# Rattus norvegicus Rps11 (Small ribosomal subunit protein uS17)

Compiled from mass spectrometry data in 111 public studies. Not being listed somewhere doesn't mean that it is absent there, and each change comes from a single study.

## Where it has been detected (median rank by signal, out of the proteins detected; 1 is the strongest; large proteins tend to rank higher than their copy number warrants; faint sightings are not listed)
  INS-1 832/13 cells [no. 110 of 3200 (1 study)]
  heart primordium [no. 170 of 7200 (1 study)]
  submandibular gland [no. 160 of 4700 (1 study)]
  INS-1 cells [no. 160 of 5000 (1 study)]
  primitive heart tube [no. 200 of 7100 (1 study)]
  astrocytes [no. 150 of 3700 (1 study)]
  thymus [no. 160 of 3800 (1 study)]
  INS-1E cells [no. 210 of 6300 (2 studies, 160 to 250)]
  RCS cells [no. 160 of 3400 (1 study)]
  bone marrow mesenchymal stromal cells [no. 310 of 7300 (1 study)]
  cultured neuronal cells [no. 290 of 6300 (1 study)]
  ependymal cells [no. 150 of 1100 (1 study)]
  spleen [no. 250 of 2600 (1 study)]
  C6 cells [no. 180 of 1300 (1 study)]
  oligodendrocyte precursor cells [no. 300 of 3400 (1 study)]
  PC12 cells [no. 300 of 3600 (3 studies, 220 to 380)]
  R28 cells [no. 340 of 4200 (1 study)]
  atrial cardiomyocytes [no. 350 of 4400 (1 study)]
  NR8383 cells [no. 350 of 3700 (2 studies, 260 to 440)]
  nucleus accumbens [no. 440 of 5900 (2 studies, 440 to 450)]
  medial prefrontal cortex [no. 390 of 4500 (1 study)]
  lung [no. 430 of 5100 (3 studies, 350 to 530)]
  kidney tubules [no. 460 of 5900 (1 study)]
  skeletal muscle [no. 330 of 2600 (2 studies, 270 to 380)]
  glomerulus [no. 580 of 6200 (1 study)]
  testis [no. 420 of 3000 (4 studies, 260 to 430)]
  cardiac fibroblasts [no. 420 of 2800 (1 study)]
  cardiomyocytes [no. 480 of 3500 (4 studies, 410 to 520)]
  liver microtissues [no. 240 of 880 (1 study)]
  cerebral cortex [no. 550 of 3900 (1 study)]
  kidney [no. 560 of 4000 (6 studies, 370 to 980)]
  primary hepatocytes [no. 420 of 2200 (1 study)]
  ovary [no. 440 of 2400 (1 study)]
  periodontal ligament [no. 220 of 600 (1 study)]
  prostate [no. 560 of 3900 (1 study)]
  cardiomyocyte-neuron co-culture [no. 450 of 2500 (1 study)]
  blood [no. 350 of 1400 (1 study)]
  biotube graft [no. 390 of 1600 (1 study)]
  liver [no. 580 of 3300 (12 studies, middle half 390 to 620)]
  medial amygdala [no. 780 of 4500 (1 study)]
  hippocampus [no. 800 of 4400 (9 studies, middle half 660 to 900)]
  NR8383 macrophages [no. 450 of 1300 (1 study)]
  frontal cortex [no. 990 of 5800 (2 studies, 850 to 1100)]
  lateral septum [no. 800 of 3800 (1 study)]
  muscle [no. 510 of 1400 (1 study)]
  tibialis anterior muscle [no. 350 of 640 (1 study)]
  brain [no. 770 of 3000 (8 studies, middle half 690 to 870)]
  right atrium [no. 1100 of 5700 (1 study)]
  neocortex [no. 820 of 3300 (1 study)]
  heart ventricle [no. 670 of 2100 (1 study)]
  colon [no. 640 of 1800 (1 study)]
  heart [no. 690 of 2100 (13 studies, middle half 620 to 760)]
  right ventricle [no. 860 of 3200 (2 studies, 440 to 1300)]
  spermatids [no. 1000 of 4200 (1 study)]
  left atrium [no. 1200 of 5600 (1 study)]
  cortical neurons [no. 910 of 3300 (2 studies, 520 to 1300)]
  left ventricle [no. 1200 of 5400 (1 study)]
  trigeminal ganglion [no. 1100 of 4800 (1 study)]
  cerebellum molecular layer [no. 1200 of 5100 (1 study)]
  spermatocytes [no. 1200 of 4300 (1 study)]
  Sertoli cells [no. 1200 of 4400 (1 study)]
  heart left ventricle [no. 1000 of 3300 (4 studies, 700 to 2300)]
  cerebellar white matter [no. 1600 of 4900 (1 study)]
  spinal cord [no. 1900 of 5500 (4 studies, 590 to 4900)]
  neurointermediate lobe of pituitary [no. 2200 of 7400 (2 studies, 1200 to 3100)]

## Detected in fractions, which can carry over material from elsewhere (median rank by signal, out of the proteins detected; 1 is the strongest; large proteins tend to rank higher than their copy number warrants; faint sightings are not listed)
  INS-1E cells, nucleus [no. 120 of 9300 (1 study)]
  liver, microsomes [no. 100 of 5400 (1 study)]
  INS-1E cells, membranes [no. 150 of 9300 (1 study)]
  forebrain, nucleus [no. 120 of 850 (1 study)]
  INS-1E cells, cytoplasm [no. 430 of 6800 (1 study)]
  cultured neuronal cells, culture medium [no. 290 of 2900 (1 study)]
  brain, synaptic vesicles [no. 360 of 3200 (1 study)]
  right ventricle, mitochondria [no. 320 of 2500 (1 study)]
  BxPC-3 cells, extracellular vesicles (Homo sapiens with Rattus norvegicus) [no. 210 of 960 (1 study)]
  L6 myoblasts, membranes [no. 540 of 6200 (1 study)]
  PC12 cells, culture medium [no. 320 of 1600 (2 studies, 240 to 390)]
  spermatids, manchette [no. 330 of 1700 (1 study)]
  striatum, membranes [no. 610 of 2400 (1 study)]
  frontal cortex, synaptosomes [no. 1700 of 6700 (1 study)]

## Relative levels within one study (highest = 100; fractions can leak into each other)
  liver 100, spleen 77, skeletal muscle 57, kidney 51, down to brain 27
  liver 100, testis 78, kidney 67, brain 46
  fractions of INS-1E cells: nucleus 100, membranes 48, whole 43, cytoplasm 24

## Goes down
  VAMP7 knockout vs wild type — secreted proteins in the culture medium of rat PC12 cells — 4.3-fold (n=3)

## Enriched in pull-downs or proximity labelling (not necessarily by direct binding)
  AKAP2 immunoprecipitation vs control IgG — anti-AKAP2 immunoprecipitations from primary rat cardiac fibroblasts — 28-fold (n=3)
  Lys63-ubiquitin pull-down vs control pull-down — pull-downs from primary rat cortical neuron cultures — 9-fold (n=3)

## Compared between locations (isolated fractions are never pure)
  synaptic vesicle fraction vs synaptosome fraction — Rattus norvegicus brain — 3.9-fold lower (n=3)
  brain vs liver — Rattus norvegicus — 2.1-fold lower (n=3)
  defect callus with scaffold vs contralateral bone, diabetic rats, 21 days — femoral bone tissue of rats — 1.6-fold higher (n=4)
  cytoplasm vs total lysate — Rattus norvegicus INS-1E cells — 2.4-fold lower (n=3)
  nucleus vs total lysate — Rattus norvegicus INS-1E cells — 2.2-fold higher (n=3)
  kidney vs liver — Rattus norvegicus — 1.6-fold lower (n=3)
  tubules vs glomeruli, after ex vivo perifusion — Rattus norvegicus — 1.7-fold higher (n=3)
  liver vs brain — Rattus norvegicus — 3.4-fold higher (n=8, technical repeats)
  skeletal muscle vs liver, both fresh frozen — Rattus norvegicus — 2.8-fold lower (n=4)
  testis vs liver, both fresh frozen — Rattus norvegicus — 1.9-fold lower (n=4)